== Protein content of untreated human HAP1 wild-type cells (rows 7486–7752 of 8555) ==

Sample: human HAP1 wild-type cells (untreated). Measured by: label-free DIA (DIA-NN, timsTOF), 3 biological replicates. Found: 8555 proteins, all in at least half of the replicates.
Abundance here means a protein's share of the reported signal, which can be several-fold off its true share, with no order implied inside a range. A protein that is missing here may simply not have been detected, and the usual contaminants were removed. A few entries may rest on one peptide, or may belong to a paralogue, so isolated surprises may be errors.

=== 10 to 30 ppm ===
ABAT – 4-aminobutyrate aminotransferase, mitochondrial [P80404]
ADCY3 – Adenylate cyclase type 3 [O60266]
AKTIP – AKT-interacting protein [Q9H8T0]
ALG14 – UDP-N-acetylglucosamine transferase subunit ALG14 [Q96F25]
ANAPC11 – Anaphase-promoting complex subunit 11 [Q9NYG5]
ARHGAP12 – Rho GTPase-activating protein 12 [Q8IWW6]
ASB14 – Ankyrin repeat and SOCS box protein 14 [A6NK59]
ASNSD1 – Asparagine synthetase domain-containing protein 1 [Q9NWL6]
ATP11B – Phospholipid-transporting ATPase IF [Q9Y2G3]
ATP9B – Probable phospholipid-transporting ATPase IIB [O43861]
BLOC1S5 – Biogenesis of lysosome-related organelles complex 1 subunit 5 [Q8TDH9]
C2orf72 – Uncharacterized protein C2orf72 [A6NCS6]
C6orf120 – UPF0669 protein C6orf120 [Q7Z4R8]
CAVIN1 – Caveolae-associated protein 1 [Q6NZI2]
CENPK – Centromere protein K [Q9BS16]
CENPT – Centromere protein T [Q96BT3]
CLN3 – Battenin [Q13286]
CRACR2A – EF-hand calcium-binding domain-containing protein 4B [Q9BSW2]
DCBLD2 – Discoidin, CUB and LCCL domain-containing protein 2 [Q96PD2]
DEPDC1 – DEP domain-containing protein 1A [Q5TB30]
DESI2 – Deubiquitinase DESI2 [Q9BSY9]
DET1 – DET1 homolog [Q7L5Y6]
DLX5 – Homeobox protein DLX-5 [P56178]
DMAC2L – ATP synthase subunit s, mitochondrial [Q99766]
DNAL1 – Dynein axonemal light chain 1 [Q4LDG9]
DOC2A – Double C2-like domain-containing protein alpha [Q14183]
E2F5 – Transcription factor E2F5 [Q15329]
EBAG9 – Receptor-binding cancer antigen expressed on SiSo cells [O00559]
EDEM2 – ER degradation-enhancing alpha-mannosidase-like protein 2 [Q9BV94]
EIF2S3B – Eukaryotic translation initiation factor 2 subunit 3B [Q2VIR3]
FAM193B – Protein FAM193B [Q96PV7]
FBN1 – Fibrillin-1 [P35555]
FEM1A – Protein fem-1 homolog A [Q9BSK4]
FIGN – Fidgetin [Q5HY92]
FKBP1B – Peptidyl-prolyl cis-trans isomerase FKBP1B [P68106]
GABRA5 – Gamma-aminobutyric acid receptor subunit alpha-5 [P31644]
GALNT11 – Polypeptide N-acetylgalactosaminyltransferase 11 [Q8NCW6]
GEMIN7 – Gem-associated protein 7 [Q9H840]
HEMK2 – Methyltransferase HEMK2 [Q9Y5N5]
HYCC2 – Hyccin 2 [Q8IXS8]
IFT57 – Intraflagellar transport protein 57 homolog [Q9NWB7]
IL10RB – Interleukin-10 receptor subunit beta [Q08334]
ITGB3BP – Centromere protein R [Q13352]
KIF13A – Kinesin-like protein KIF13A [Q9H1H9]
KLF13 – Krueppel-like factor 13 [Q9Y2Y9]
KLHDC10 – Kelch domain-containing protein 10 [Q6PID8]
KLHL5 – Kelch-like protein 5 [Q96PQ7]
LGALS8 – Galectin-8 [O00214]
LHX2 – LIM/homeobox protein Lhx2 [P50458]
MCM8 – DNA helicase MCM8 [Q9UJA3]
MELTF – Melanotransferrin [P08582]
MITF – Microphthalmia-associated transcription factor [O75030]
MNT – Max-binding protein MNT [Q99583]
MRS2 – Magnesium transporter MRS2 homolog, mitochondrial [Q9HD23]
MXRA7 – Matrix-remodeling-associated protein 7 [P84157]
NAALAD2 – N-acetylated-alpha-linked acidic dipeptidase 2 [Q9Y3Q0]
NAB1 – NGFI-A-binding protein 1 [Q13506]
NBDY – Negative regulator of P-body association [A0A0U1RRE5]
NECTIN1 – Nectin-1 [Q15223]
NETO2 – Neuropilin and tolloid-like protein 2 [Q8NC67]
NKX2-1 – Homeobox protein Nkx-2.1 [P43699]
NOL3 – Nucleolar protein 3 [O60936]
OSBP2 – Oxysterol-binding protein 2 [Q969R2]
PANK1 – Pantothenate kinase 1 [Q8TE04]
PCDH18 – Protocadherin-18 [Q9HCL0]
PGAP1 – GPI inositol-deacylase [Q75T13]
PGM5 – Phosphoglucomutase-like protein 5 [Q15124]
PRAME – Melanoma antigen preferentially expressed in tumors [P78395]
PRKAR1B – cAMP-dependent protein kinase type I-beta regulatory subunit [P31321]
PTOV1 – Prostate tumor-overexpressed gene 1 protein [Q86YD1]
PTPN3 – Tyrosine-protein phosphatase non-receptor type 3 [P26045]
RILPL2 – RILP-like protein 2 [Q969X0]
SAMD4A – Protein Smaug homolog 1 [Q9UPU9]
SDC4 – Syndecan-4 [P31431]
SENP7 – Sentrin-specific protease 7 [Q9BQF6]
SERAC1 – Protein SERAC1 [Q96JX3]
SHB – SH2 domain-containing adapter protein B [Q15464]
SLC25A14 – Brain mitochondrial carrier protein 1 [O95258]
SLC25A52/SLC25A51 – Mitochondrial nicotinamide adenine dinucleotide transporter SLC25A52 [Q3SY17]
SLC38A9 – Neutral amino acid transporter 9 [Q8NBW4]
SLC39A7 – Zinc transporter SLC39A7 [Q92504]
STEAP2 – Metalloreductase STEAP2 [Q8NFT2]
STK17B – Serine/threonine-protein kinase 17B [O94768]
STK33 – Serine/threonine-protein kinase 33 [Q9BYT3]
TBC1D14 – TBC1 domain family member 14 [Q9P2M4]
TMEM35B – Transmembrane protein 35B [Q8NCS4]
TMEM59 – Transmembrane protein 59 [Q9BXS4]
TMEM63A – Mechanosensitive cation channel TMEM63A [O94886]
TPST1 – Protein-tyrosine sulfotransferase 1 [O60507]
TRADD – Tumor necrosis factor receptor type 1-associated DEATH domain protein [Q15628]
TSPYL4 – Testis-specific Y-encoded-like protein 4 [Q9UJ04]
TTC17 – Tetratricopeptide repeat protein 17 [Q96AE7]
TTYH2 – Protein tweety homolog 2 [Q9BSA4]
TUBD1 – Tubulin delta chain [Q9UJT1]
UBL3 – Ubiquitin-like protein 3 [O95164]
VAMP4 – Vesicle-associated membrane protein 4 [O75379]
YJU2B – Probable splicing factor YJU2B [P13994]
ZC3H6 – Zinc finger CCCH domain-containing protein 6 [P61129]
ZDHHC20 – Palmitoyltransferase ZDHHC20 [Q5W0Z9]
ZFR2 – Zinc finger RNA-binding protein 2 [Q9UPR6]
ZHX3 – Zinc fingers and homeoboxes protein 3 [Q9H4I2]
ZNF121 – Zinc finger protein 121 [P58317]
ZNF277 – Zinc finger protein 277 [Q9NRM2]
ZNF280D – Zinc finger protein 280D [Q6N043]
ZNF316 – Zinc finger protein 316 [A6NFI3]
ZNF646 – Zinc finger protein 646 [O15015]
ZNF655 – Zinc finger protein 655 [Q8N720]

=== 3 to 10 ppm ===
ABLIM1 – Actin-binding LIM protein 1 [O14639]
ADAT1 – tRNA-specific adenosine deaminase 1 [Q9BUB4]
AK7 – Adenylate kinase 7 [Q96M32]
AKAP7 – A-kinase anchor protein 7 isoform gamma [Q9P0M2]
ALKBH6 – Probable RNA/DNA demethylase ALKBH6 [Q3KRA9]
AMN1 – Protein AMN1 homolog [Q8IY45]
AMOTL2 – Angiomotin-like protein 2 [Q9Y2J4]
ANKRD44 – Serine/threonine-protein phosphatase 6 regulatory ankyrin repeat subunit B [Q8N8A2]
ARF3 – ADP-ribosylation factor 3 [P61204]
ARL15 – ADP-ribosylation factor-like protein 15 [Q9NXU5]
ASF1A – Histone chaperone ASF1A [Q9Y294]
ATG12 – Ubiquitin-like protein ATG12 [O94817]
ATP13A2 – Polyamine-transporting ATPase 13A2 [Q9NQ11]
AXIN1 – Axin-1 [O15169]
BACH1 – Transcription regulator protein BACH1 [O14867]
BCAS4 – Breast carcinoma-amplified sequence 4 [Q8TDM0]
BORCS7 – BLOC-1-related complex subunit 7 [Q96B45]
C2CD3 – C2 domain-containing protein 3 [Q4AC94]
CCDC91 – Coiled-coil domain-containing protein 91 [Q7Z6B0]
CCNQ – Cyclin-Q [Q8N1B3]
CDO1 – Cysteine dioxygenase type 1 [Q16878]
CELSR1 – Cadherin EGF LAG seven-pass G-type receptor 1 [Q9NYQ6]
CEP95 – Centrosomal protein of 95 kDa [Q96GE4]
CFAP410 – Cilia- and flagella-associated protein 410 [O43822]
CLDN7 – Claudin-7 [O95471]
CLMN – Calmin [Q96JQ2]
CNNM2 – Metal transporter CNNM2 [Q9H8M5]
COP1 – E3 ubiquitin-protein ligase COP1 [Q8NHY2]
CPTP – Ceramide-1-phosphate transfer protein [Q5TA50]
CYBA – Cytochrome b-245 light chain [P13498]
CYRIA – CYFIP-related Rac1 interactor A [Q9H0Q0]
DEPDC7 – DEP domain-containing protein 7 [Q96QD5]
DGAT1 – Diacylglycerol O-acyltransferase 1 [O75907]
DGKQ – Diacylglycerol kinase theta [P52824]
DOP1A – Protein DOP1A [Q5JWR5]
DUSP14 – Dual specificity protein phosphatase 14 [O95147]
DYNLT2B – Dynein light chain Tctex-type protein 2B [Q8WW35]
ENTPD5 – Nucleoside diphosphate phosphatase ENTPD5 [O75356]
EPN3 – Epsin-3 [Q9H201]
ERICH1 – Glutamate-rich protein 1 [Q86X53]
EXT1 – Exostosin-1 [Q16394]
FAM135A – Protein FAM135A [Q9P2D6]
FAM171A2 – Protein FAM171A2 [A8MVW0]
FBXO33 – F-box only protein 33 [Q7Z6M2]
FEZ1 – Fasciculation and elongation protein zeta-1 [Q99689]
FKRP – Ribitol 5-phosphate transferase FKRP [Q9H9S5]
GALNT4 – Polypeptide N-acetylgalactosaminyltransferase 4 [Q8N4A0]
GGACT – Gamma-glutamylaminecyclotransferase [Q9BVM4]
GNB5 – Guanine nucleotide-binding protein subunit beta-5 [O14775]
GNG2 – Guanine nucleotide-binding protein G(I)/G(S)/G(O) subunit gamma-2 [P59768]
GPM6B – Neuronal membrane glycoprotein M6-b [Q13491]
GSTM4 – Glutathione S-transferase Mu 4 [Q03013]
HEG1 – Protein HEG homolog 1 [Q9ULI3]
HOXA11 – Homeobox protein Hox-A11 [P31270]
HOXA7 – Homeobox protein Hox-A7 [P31268]
HSD11B2 – 11-beta-hydroxysteroid dehydrogenase type 2 [P80365]
IFT46 – Intraflagellar transport protein 46 homolog [Q9NQC8]
IL6ST – Interleukin-6 receptor subunit beta [P40189]
ILRUN – Protein ILRUN [Q9H6K1]
ITGA7 – Integrin alpha-7 [Q13683]
KCTD2 – BTB/POZ domain-containing protein KCTD2 [Q14681]
KISS1R – KiSS-1 receptor [Q969F8]
KLF4 – Krueppel-like factor 4 [O43474]
KLF5 – Krueppel-like factor 5 [Q13887]
KMT5A – N-lysine methyltransferase KMT5A [Q9NQR1]
KMT5B – Histone-lysine N-methyltransferase KMT5B [Q4FZB7]
LCT – Lactase/phlorizin hydrolase [P09848]
LIN52 – Protein lin-52 homolog [Q52LA3]
LRP10 – Low-density lipoprotein receptor-related protein 10 [Q7Z4F1]
LRRC49 – Leucine-rich repeat-containing protein 49 [Q8IUZ0]
LRRCC1 – Leucine-rich repeat and coiled-coil domain-containing protein 1 [Q9C099]
LRRN1 – Leucine-rich repeat neuronal protein 1 [Q6UXK5]
LZTS1 – Leucine zipper putative tumor suppressor 1 [Q9Y250]
MAGEE1 – Melanoma-associated antigen E1 [Q9HCI5]
MAN1C1 – Mannosyl-oligosaccharide 1,2-alpha-mannosidase IC [Q9NR34]
MAN2A2 – Alpha-mannosidase 2x [P49641]
MARK4 – MAP/microtubule affinity-regulating kinase 4 [Q96L34]
MBD4 – Methyl-CpG-binding domain protein 4 [O95243]
MBTPS1 – Membrane-bound transcription factor site-1 protease [Q14703]
MED9 – Mediator of RNA polymerase II transcription subunit 9 [Q9NWA0]
MINDY2 – Ubiquitin carboxyl-terminal hydrolase MINDY-2 [Q8NBR6]
MLX – Max-like protein X [Q9UH92]
MPLKIP – M-phase-specific PLK1-interacting protein [Q8TAP9]
MTHFSD – Methenyltetrahydrofolate synthase domain-containing protein [Q2M296]
MZT1 – Mitotic-spindle organizing protein 1 [Q08AG7]
NAGPA – N-acetylglucosamine-1-phosphodiester alpha-N-acetylglucosaminidase [Q9UK23]
NDUFAF6 – NADH dehydrogenase (ubiquinone) complex I, assembly factor 6 [Q330K2]
NEIL1 – Endonuclease 8-like 1 [Q96FI4]
NEU3 – Sialidase-3 [Q9UQ49]
NFATC2 – Nuclear factor of activated T-cells, cytoplasmic 2 [Q13469]
OMA1 – Metalloendopeptidase OMA1, mitochondrial [Q96E52]
PAK6 – Serine/threonine-protein kinase PAK 6 [Q9NQU5]
PCDH1 – Protocadherin-1 [Q08174]
PDPN – Podoplanin [Q86YL7]
PIGM – GPI alpha-1,4-mannosyltransferase I, catalytic subunit [Q9H3S5]
PIP4P2 – Type 2 phosphatidylinositol 4,5-bisphosphate 4-phosphatase [Q8N4L2]
PLEKHA8 – Pleckstrin homology domain-containing family A member 8 [Q96JA3]
PLTP – Phospholipid transfer protein [P55058]
PNKD – Probable thioesterase PNKD [Q8N490]
POLI – DNA polymerase iota [Q9UNA4]
POLL – DNA polymerase lambda [Q9UGP5]
PPP1R15B – Protein phosphatase 1 regulatory subunit 15B [Q5SWA1]
PRADC1 – Protease-associated domain-containing protein 1 [Q9BSG0]
PRICKLE3 – Prickle planar cell polarity protein 3 [O43900]
PRR14 – Proline-rich protein 14 [Q9BWN1]
PTP4A2 – Protein tyrosine phosphatase type IVA 2 [Q12974]
PYGM – Glycogen phosphorylase, muscle form [P11217]
R3HDM4 – R3H domain-containing protein 4 [Q96D70]
RAB40C – Ras-related protein Rab-40C [Q96S21]
RAD51B – DNA repair protein RAD51 homolog 2 [O15315]
RAD9A – Cell cycle checkpoint control protein RAD9A [Q99638]
REEP3 – Receptor expression-enhancing protein 3 [Q6NUK4]
RHBDD3 – Rhomboid domain-containing protein 3 [Q9Y3P4]
RNF13 – E3 ubiquitin-protein ligase RNF13 [O43567]
RNF168 – E3 ubiquitin-protein ligase RNF168 [Q8IYW5]
RNF26 – E3 ubiquitin-protein ligase RNF26 [Q9BY78]
RNF6 – E3 ubiquitin-protein ligase RNF6 [Q9Y252]
RPGR – X-linked retinitis pigmentosa GTPase regulator [Q92834]
RTN4R – Reticulon-4 receptor [Q9BZR6]
RUNX1T1 – Protein CBFA2T1 [Q06455]
SAMTOR – S-adenosylmethionine sensor upstream of mTORC1 [Q1RMZ1]
SAT2 – Thialysine N-epsilon-acetyltransferase [Q96F10]
SELENOM – Selenoprotein M [Q8WWX9]
SEMA4B – Semaphorin-4B [Q9NPR2]
SH3BP5L – SH3 domain-binding protein 5-like [Q7L8J4]
SKIL – Ski-like protein [P12757]
SLC25A39 – Mitochondrial glutathione transporter SLC25A39 [Q9BZJ4]
SLC2A4RG – SLC2A4 regulator [Q9NR83]
SLC35B4 – Nucleotide sugar transporter SLC35B4 [Q969S0]
SNAPC1 – snRNA-activating protein complex subunit 1 [Q16533]
SNAPC2 – snRNA-activating protein complex subunit 2 [Q13487]
SPA17 – Sperm surface protein Sp17 [Q15506]
ST3GAL4 – CMP-N-acetylneuraminate-beta-galactosamide-alpha-2,3-sialyltransferase 4 [Q11206]
STIL – SCL-interrupting locus protein [Q15468]
STMN3 – Stathmin-3 [Q9NZ72]
TIGD1 – Tigger transposable element-derived protein 1 [Q96MW7]
TM2D3 – TM2 domain-containing protein 3 [Q9BRN9]
TMEFF1 – Tomoregulin-1 [Q8IYR6]
TMEM102 – Transmembrane protein 102 [Q8N9M5]
TMEM106C – Transmembrane protein 106C [Q9BVX2]
TMEM168 – Transmembrane protein 168 [Q9H0V1]
TMEM9 – Proton-transporting V-type ATPase complex assembly regulator TMEM9 [Q9P0T7]
TMUB2 – Transmembrane and ubiquitin-like domain-containing protein 2 [Q71RG4]
TRAPPC6A – Trafficking protein particle complex subunit 6A [O75865]
TTC32 – Tetratricopeptide repeat protein 32 [Q5I0X7]
TTLL4 – Tubulin monoglutamylase TTLL4 [Q14679]
TXNRD3 – Thioredoxin reductase 3 [Q86VQ6]
UBN2 – Ubinuclein-2 [Q6ZU65]
UCP1 – Mitochondrial brown fat uncoupling protein 1 [P25874]
ULK1 – Serine/threonine-protein kinase ULK1 [O75385]
UPF3A – Regulator of nonsense transcripts 3A [Q9H1J1]
USP31 – Ubiquitin carboxyl-terminal hydrolase 31 [Q70CQ4]
USP6NL – USP6 N-terminal-like protein [Q92738]
UVSSA – UV-stimulated scaffold protein A [Q2YD98]
VHL – von Hippel-Lindau disease tumor suppressor [P40337]
YDJC – Carbohydrate deacetylase [A8MPS7]
ZCCHC2 – Zinc finger CCHC domain-containing protein 2 [Q9C0B9]
ZGRF1 – 5'-3' DNA helicase ZGRF1 [Q86YA3]
ZNF689 – Zinc finger protein 689 [Q96CS4]
ZNF691 – Zinc finger protein 691 [Q5VV52]